## Ribosomal protein L7Ae/L30e/S12e/Gadd45 family protein (At4g12600) in Arabidopsis thaliana

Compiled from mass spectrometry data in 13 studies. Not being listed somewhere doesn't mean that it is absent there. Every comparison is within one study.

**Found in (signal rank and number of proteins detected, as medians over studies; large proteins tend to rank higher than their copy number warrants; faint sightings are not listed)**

seedling; no. 2500 of 4700 (7 studies, 860 to 3400)
whole plant; no. 3600 of 6500 (3 studies, 2100 to 4800)

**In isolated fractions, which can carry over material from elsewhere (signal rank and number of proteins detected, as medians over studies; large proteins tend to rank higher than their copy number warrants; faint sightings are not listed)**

shoot, thylakoids; no. 760 of 2600 (1 study)

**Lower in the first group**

carbon starvation vs control with carbon, in Arabidopsis thaliana Col-0 plants: 1.9x (n=4)
nitrogen starvation vs control with nitrogen, in Arabidopsis thaliana Col-0 plants: 4.5x (n=4)
carbon starvation vs control with carbon, in atg5 knockout, in Arabidopsis thaliana plants: 2.4x (n=4)
nitrogen starvation vs control with nitrogen, in atg5 knockout, in Arabidopsis thaliana plants: 27x (n=4); this study has 4 more such comparisons

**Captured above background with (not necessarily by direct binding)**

TurboID-ROP6 pull-down vs TurboID-YFP alone, both IAA-treated, in streptavidin pull-downs from 7-day-old Arabidopsis thaliana seedlings expressing TurboID-Venus-ROP6 vs streptavidin pull-downs from 7-day-old Arabidopsis thaliana seedlings expressing TurboID-YFP: 16x (n=3)

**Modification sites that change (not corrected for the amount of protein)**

K44 ubiquitination (K-ε-GG) (AT4G12600): dexamethasone (10 µM, 6 h, VND7 induction) vs mock, in VND7-VP16-GR line, in 10-day-old Arabidopsis thaliana seedlings: 2.5x higher (n=4)